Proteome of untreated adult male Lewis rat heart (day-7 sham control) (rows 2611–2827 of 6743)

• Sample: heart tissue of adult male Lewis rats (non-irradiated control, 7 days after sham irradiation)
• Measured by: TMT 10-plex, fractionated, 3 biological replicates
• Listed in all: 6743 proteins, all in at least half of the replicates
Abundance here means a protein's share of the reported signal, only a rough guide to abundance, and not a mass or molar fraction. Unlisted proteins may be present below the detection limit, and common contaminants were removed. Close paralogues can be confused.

rank	symbol	accession	description	amount (ppm)
2611	Lamtor5	D3ZF11	Hepatitis B virus x interacting protein (Predicted), isoform CRA_a	52
2612	Podxl	A0A0G2K2L1	Podocalyxin	52
2613	Ppm1f	Q9WVR7	Protein phosphatase 1F	52
2614	Ptpn12	G3V7Q4	Tyrosine-protein phosphatase	52
2615	Nfib	O70185	Nuclear factor 1	52
2616	Abhd10	B1WBW9	Abhd10 protein	52
2617	Adcy6	A0A0G2K429	Adenylate cyclase	52
2618	Prpf3	A0A0G2JTI7	Pre-mRNA-processing factor 3	52
2619	Tmtc3	D3ZUJ8	Transmembrane and tetratricopeptide repeat containing 3 (Predicted), isoform CRA_a	52
2620	Ppm1g	F1LNI5	Protein phosphatase 1G	52
2621	Q7TP06	Q7TP06	Nucleoporin SEH1	52
2622	RT1.D(a)	Q9TQA7	Class II MHC RT1.D(A) beta chain	52
2623	Aldh16a1	Q3T1L0	Aldehyde dehydrogenase family 16 member A1	52
2624	Tmem69	B1WBX2	Transmembrane protein 69	52
2625	Smim12	D4ACP2	Small integral membrane protein 12	52
2626	Lipt1	D3Z7Z4	Lipoyltransferase 1	52
2627	Mrps25	Q4QR80	Small ribosomal subunit protein mS25	52
2628	Ube3c	D3ZHB7	Ubiquitin protein ligase E3C	52
2629	Ppih	D4A5R0	Peptidyl-prolyl cis-trans isomerase	52
2630	Ccdc124	D3ZUL1	Coiled-coil domain-containing 124	52
2631	Rpl27a	P18445	Large ribosomal subunit protein uL15	52
2632	Vps25	P0C0A1	Vacuolar protein-sorting-associated protein 25	52
2633	Arfgef1	D4A631	Brefeldin A-inhibited guanine nucleotide-exchange protein 1	52
2634	Lrrc4b	P0CC10	Leucine-rich repeat-containing protein 4B	52
2635	Snf8	Q5RK19	Vacuolar-sorting protein SNF8	52
2636	Rilp	D3ZGA5	Rab interacting lysosomal protein (Predicted)	51
2637	Atp9b	D4ABB8	Probable phospholipid-transporting ATPase IIB	51
2638	Sdhaf2	Q5RJQ7	Succinate dehydrogenase assembly factor 2, mitochondrial	51
2639	Them4	Q566R0	Acyl-coenzyme A thioesterase THEM4	51
2640	Cdc37l1	A0A0G2JYM6	Hsp90 co-chaperone Cdc37-like 1	51
2641	Armc8	B4F7A2	Armc8 protein	51
2642	Trove2	D3ZRN5	TROVE domain family, member 2	51
2643	Luzp1	A0A0G2K101	Leucine zipper protein 1	51
2644	Dnajc28	Q6AYG2	DnaJ (Hsp40) homolog, subfamily C, member 28	51
2645	Kras	P08644	GTPase KRas	51
2646	Dad1	P61805	Dolichyl-diphosphooligosaccharide--protein glycosyltransferase subunit DAD1	51
2647	Rbm39	Q5BJP4	RNA-binding motif protein 39	51
2648	Ruvbl1	P60123	RuvB-like 1	51
2649	Arpc4	B2RZ72	Actin-related protein 2/3 complex subunit 4	51
2650	Fmo1	P36365	Flavin-containing monooxygenase 1	51
2651	Fam114a2	D3ZC89	Family with sequence similarity 114, member A2	51
2652	Pkn1	Q63433	Serine/threonine-protein kinase N1	51
2653	Nudt21	B4F764	Cleavage and polyadenylation specific factor 5	51
2654	Dnajc5	A0A0G2JX56	DnaJ (Hsp40) homolog, subfamily C, member 5, isoform CRA_a	51
2655	Cherp	D3ZAX5	Calcium homeostasis endoplasmic reticulum protein	51
2656	Wipi1	B2RYM2	WD repeat domain, phosphoinositide-interacting 1	51
2657	Nxf1	F1MA52	Nuclear RNA export factor 1	51
2658	Focad	F1LU27	Focadhesin	51
2659	Scarb2	P27615	Lysosome membrane protein 2	51
2660	Rars2	B0BNA3	Arginyl-tRNA synthetase 2, mitochondrial	51
2661	Mrc2	F1LMA7	C-type mannose receptor 2	51
2662	Stmn1	P13668	Stathmin	51
2663	Xrn2	D4A914	5'-3' exoribonuclease	51
2664	Rasip1	B5DF05	Ras interacting protein 1 (Predicted), isoform CRA_a	51
2665	Rangap1	F1MAA5	RAN GTPase-activating protein 1	51
2666	Rabl6	D3ZKQ4	RAB, member RAS oncogene family-like 6	51
2667	P20762	P20762	Ig gamma-2C chain C region	51
2668	Rhog	Q32PX6	Ras homolog family member G	51
2669	Hgs	A0A140TAH1	Hepatocyte growth factor-regulated tyrosine kinase substrate	51
2670	Pgls	G3V8D5	6-phosphogluconolactonase	51
2671	Saa4	Q7TMC3	Hermansky-Pudlak syndrome 5 protein homolog	50
2672	Hm13	A0A0G2K1Z9	Histocompatibility 13 (Predicted), isoform CRA_d	50
2673	Cpox	Q3B7D0	Oxygen-dependent coproporphyrinogen-III oxidase, mitochondrial	50
2674	Stk38l	A4GW50	Non-specific serine/threonine protein kinase	50
2675	Sparc	P16975	SPARC	50
2676	Lrrfip1	Q66HF9	Leucine-rich repeat flightless-interacting protein 1	50
2677	Ephb4	M0RDA4	EPH receptor B4	50
2678	Rufy3	A0A0G2K6A9	Protein RUFY3	50
2679	H3-3b	P84245	Histone H3.3	50
2680	Csnk2b	Q68G11	Casein kinase II subunit beta	50
2681	Tamm41	D3ZKT0	Phosphatidate cytidylyltransferase, mitochondrial	50
2682	LOC103690005	Q1RP74	RCG53953, isoform CRA_a	50
2683	Naalad2	D4A2Y7	N-acetylated alpha-linked acidic dipeptidase 2	50
2684	Mtpap	D3ZPN5	Mitochondrial poly(A) polymerase	50
2685	Arhgap5	A0A0G2K7N9	Rho-GTPase-activating protein 5	50
2686	Nherf1	Q9JJ19	Na(+)/H(+) exchange regulatory cofactor NHE-RF1	50
2687	Abcd1	D3ZHR2	ATP-binding cassette sub-family D member 1	50
2688	Cdk11b	D3ZML3	Cyclin-dependent kinase 11B	50
2689	Nfkb2	Q5U2Z4	Nuclear factor kappa B subunit 2	50
2690	Hdgfl2	Q925G1	Hepatoma-derived growth factor-related protein 2	50
2691	Czib	Q498R7	CXXC motif containing zinc binding protein	50
2692	Acss3	A0A0G2K047	Acyl-CoA synthetase short-chain family member 3, mitochondrial	50
2693	Guf1	D3ZHF8	Translation factor GUF1, mitochondrial	50
2694	S100a8	P50115	Protein S100-A8	50
2695	Sipa1l2	F1M8G8	Signal-induced proliferation-associated 1-like protein 2	50
2696	Fmc1	Q4G012	Protein FMC1 homolog	50
2697	Plekhm2	D4A932	Pleckstrin homology and RUN domain-containing M2	50
2698	Ralgapa2	P86411	Ral GTPase-activating protein subunit alpha-2	50
2699	Atp2b2	P11506	Plasma membrane calcium-transporting ATPase 2	50
2700	Mrpl30	P0C2C1	Large ribosomal subunit protein uL30m	50
2701	Dut	P70583	Deoxyuridine 5'-triphosphate nucleotidohydrolase	50
2702	Ikbip	Q5EAJ6	Inhibitor of nuclear factor kappa-B kinase-interacting protein	50
2703	Ipo9	D4A857	Importin 9	50
2704	Fkbp9	Q66H94	Peptidyl-prolyl cis-trans isomerase FKBP9	50
2705	Alyref	D3ZXH7	Aly/REF export factor	50
2706	Vps16	Q642A9	VPS16 CORVET/HOPS core subunit	50
2707	Ivns1abp	A0A0G2QC03	Influenza virus NS1A-binding protein	50
2708	Gpcpd1	A0A0G2K9B2	Glycerophosphocholine phosphodiesterase GPCPD1	50
2709	Vps35l	Q5XI83	VPS35 endosomal protein-sorting factor-like	50
2710	Tulp3	F1M656	Tubby-like protein	50
2711	Odr4	D3ZV63	Odr-4 GPCR localization factor homolog	50
2712	Ciapin1	Q5XID1	Anamorsin	50
2713	Dcaf8	A0A0G2JYN0	DDB1- and CUL4-associated factor 8	49
2714	Hexb	Q6AXR4	Beta-hexosaminidase subunit beta	49
2715	Nup54	P70582	Nuclear pore complex protein Nup54	49
2716	Nup214	D4ACK1	Nucleoporin 214	49
2717	Mettl17	D3Z930	Methyltransferase-like 17	49
2718	Diaph1	F1M775	Protein diaphanous homolog 1	49
2719	Llgl2	A0A0G2JU05	LLGL2, scribble cell polarity complex component	49
2720	Nup210	P11654	Nuclear pore membrane glycoprotein 210	49
2721	Chmp2a	B2RZB5	Charged multivesicular body protein 2A	49
2722	Armc1	B0BN83	Armadillo repeat-containing protein 1	49
2723	Slc39a7	Q6MGB4	Zinc transporter SLC39A7	49
2724	Nub1	F7ES73	Negative regulator of ubiquitin-like proteins 1	49
2725	Caskin2	D4A9T0	Cask-interacting protein 2	49
2726	Sik3	M0RD40	SIK family kinase 3	49
2727	Prnp	P13852	Major prion protein	49
2728	Appl2	B4F779	DCC-interacting protein 13-beta	49
2729	Emc3	Q5U2V8	ER membrane protein complex subunit 3	49
2730	Tspan8	O55158	Tetraspanin	49
2731	Impa2	A0A0G2JUN5	Inositol-1-monophosphatase	49
2732	Smarca4	Q8K1P7	SWI/SNF-related matrix-associated actin-dependent regulator of chromatin subfamily A member 4	49
2733	Tnik	D3ZZQ0	Similar to Traf2 and NCK interacting kinase, splice variant 4 (Predicted), isoform CRA_a	49
2734	Prdx4	Q9Z0V5	Peroxiredoxin-4	49
2735	A0A0G2K477	A0A0G2K477	Uncharacterized protein	49
2736	Tial1	Q5BJN3	Tia1 cytotoxic granule-associated RNA-binding protein-like 1	49
2737	Thbs1	Q71SA3	Thrombospondin 1	49
2738	Nck1	B2RZ33	Cytoplasmic protein	49
2739	Aldh18a1	D3ZIE9	Delta-1-pyrroline-5-carboxylate synthase	49
2740	Ssrp1	Q04931	FACT complex subunit SSRP1	49
2741	D2hgdh	B2GV75	D2hgdh protein	49
2742	Atl3	A0A0G2JSS9	Atlastin-3	49
2743	Lmod3	D4A871	Leiomodin 3	49
2744	Rbm17	Q6AY02	RNA-binding motif protein 17	49
2745	Prpf31	D3ZI68	PRP31 pre-mRNA processing factor 31 homolog (Yeast) (Predicted)	49
2746	Gmppb	D4A746	GDP-mannose pyrophosphorylase B	49
2747	Tfip11	Q5U2Y6	Tuftelin-interacting protein 11	49
2748	Tmed9	Q5I0E7	Transmembrane emp24 domain-containing protein 9	49
2749	Thoc2	F1M0V4	THO complex 2	48
2750	Card19	D3ZPP9	Caspase recruitment domain family, member 19	48
2751	Sar1b	Q5HZY2	Small COPII coat GTPase SAR1B	48
2752	Ppp6r1	A0A0G2JTK4	Protein phosphatase 6, regulatory subunit 1	48
2753	Tm9sf4	Q4KLL4	Transmembrane 9 superfamily member 4	48
2754	Gba	B2RYC9	Glucosylceramidase	48
2755	Hdgf	Q8VHK7	Hepatoma-derived growth factor	48
2756	Ctsa	Q6AYS3	Carboxypeptidase	48
2757	Otulin	B0BMY6	LOC64038 protein	48
2758	Cpeb2	G8EXB8	Cytoplasmic polyadenylation element binding protein 2 isoform b	48
2759	Sbf1	M0RAP5	SET-binding factor 1	48
2760	Gnai3	P08753	Guanine nucleotide-binding protein G(i) subunit alpha-3	48
2761	Gclm	P48508	Glutamate--cysteine ligase regulatory subunit	48
2762	Mob4	Q9QYW3	MOB-like protein phocein	48
2763	Tax1bp1	Q66HA4	Tax1-binding protein 1 homolog	48
2764	Iqsec1	A0A0G2JUG7	IQ motif and SEC7 domain-containing protein 1	48
2765	Fnbp1	F1LZF2	Formin-binding protein 1	48
2766	Rab24	A0A096MKB0	RAB24, member RAS oncogene family	48
2767	Ehd3	Q8R491	EH domain-containing protein 3	48
2768	Mtrex	D4AE49	Mtr4 exosome RNA helicase	48
2769	Bpgm	Q7TP58	Phosphoglycerate mutase	48
2770	RGD1309362	Q4V797	Interferon-gamma-inducible GTPase Ifgga1 protein	48
2771	Slc38a3	Q9JHZ9	Sodium-coupled neutral amino acid transporter 3	48
2772	Mief2	D3ZS35	Mitochondrial elongation factor 2	48
2773	Itga9	D3ZN51	Integrin subunit alpha 9	48
2774	Trappc10	F1MAQ4	Trafficking protein particle complex 10	48
2775	Snu13	P55770	NHP2-like protein 1	48
2776	Aldh3a1	P11883	Aldehyde dehydrogenase, dimeric NADP-preferring	48
2777	Nt5dc3	D3ZAI6	5'-nucleotidase domain-containing 3	48
2778	Lactb2	Q561R9	Endoribonuclease LACTB2	47
2779	Smarcb1	Q4KLI0	SWI/SNF related, matrix associated, actin dependent regulator of chromatin, subfamily b, member 1, isoform CRA_b	47
2780	Rpl9	Q6P9U5	Ribosomal protein L9	47
2781	Mrpl50	D3ZYL4	Mitochondrial ribosomal protein L50	47
2782	RT1.A3(0)	O02938	Mature alpha chain of major histocompatibility complex class I antigen	47
2783	Cope	G3V8Q1	Coatomer subunit epsilon	47
2784	P4ha1	P54001	Prolyl 4-hydroxylase subunit alpha-1	47
2785	Nit1	Q7TQ94	Deaminated glutathione amidase	47
2786	Nudt9	Q5XIG0	ADP-ribose pyrophosphatase, mitochondrial	47
2787	Arl1	P61212	ADP-ribosylation factor-like protein 1	47
2788	Wbp11	Q5PQQ2	WW domain-binding protein 11	47
2789	S100a4	P05942	Protein S100-A4	47
2790	Timm29	D3ZEG8	Translocase of inner mitochondrial membrane 29	47
2791	Tor1aip2	Q6P752	Torsin-1A-interacting protein 2	47
2792	Ppp1r18	G3V629	Protein phosphatase 1, regulatory subunit 18	47
2793	G3V9J1	G3V9J1	Uncharacterized protein	47
2794	Ppp2r5e	A0A0G2JTA1	Serine/threonine-protein phosphatase 2A 56 kDa regulatory subunit	47
2795	Fdx1	G3V7L0	Adrenodoxin, mitochondrial	47
2796	Ppp3r1	A0A0H2UHV6	Calcineurin subunit B type 1	47
2797	Tubgcp2	B2RYP8	Gamma-tubulin complex component	47
2798	Stk10	H9KVF6	Serine/threonine-protein kinase 10	47
2799	Mical1	D3ZBP4	[F-actin]-monooxygenase MICAL1	47
2800	Srsf6	G3V6S8	Serine/arginine-rich splicing factor 6	47
2801	Wars2	F1M8H2	Tryptophanyl tRNA synthetase 2 (mitochondrial)	47
2802	Tollip	A2RUW1	Toll-interacting protein	47
2803	Sptan1	Q6IRK8	Spectrin alpha chain, non-erythrocytic 1	47
2804	Dcps	Q5EBD4	Dcps protein	47
2805	Mrpl42	B5DEP4	28S ribosomal protein L42, mitochondrial	47
2806	Cfi	A0A0G2K135	Complement factor I	47
2807	Atpaf2	D3ZTW7	ATP synthase mitochondrial F1 complex assembly factor 2	47
2808	Dusp23	D3ZRL3	Dual-specificity phosphatase 23	47
2809	Ndrg4	Q9Z2L9	Protein NDRG4	47
2810	Ric8a	Q80ZG1	Chaperone Ric-8A	47
2811	Bdh2	D4A1J4	Dehydrogenase/reductase SDR family member 6	47
2812	Slc25a19	Q6AYL0	Mitochondrial thiamine pyrophosphate carrier	46
2813	Yy1	Q8CHJ4	Transcription factor YY1	46
2814	Mapk8ip3	E9PSK7	C-Jun-amino-terminal kinase-interacting protein 3	46
2815	Mios	D3Z9C0	Meiosis regulator for oocyte development	46
2816	Mx3	P18590	Interferon-induced GTP-binding protein Mx3	46
2817	Pnkd	D3ZXB0	Paroxysmal nonkinesigenic dyskinesia	46
2818	Msrb3	D4A650	Methionine sulfoxide reductase B3	46
2819	Plod3	Q5U367	Multifunctional procollagen lysine hydroxylase and glycosyltransferase LH3	46
2820	Hdhd2	Q6QI86	Haloacid dehalogenase-like hydrolase domain-containing protein 2	46
2821	Tbl2	A0A096MJZ2	RCG21429, isoform CRA_b	46
2822	Eepd1	Q5XI74	Endonuclease/exonuclease/phosphatase family domain-containing protein 1	46
2823	Ptpn1	P20417	Tyrosine-protein phosphatase non-receptor type 1	46
2824	Exosc10	D4A1X2	Exosome complex component 10	46
2825	Rhot2	Q7TSA0	Mitochondrial Rho GTPase 2	46
2826	Map3k5	D3ZZH6	Mitogen-activated protein kinase kinase kinase 5	46
2827	Ap3m1	Q6IRG9	AP-3 complex subunit mu-1	46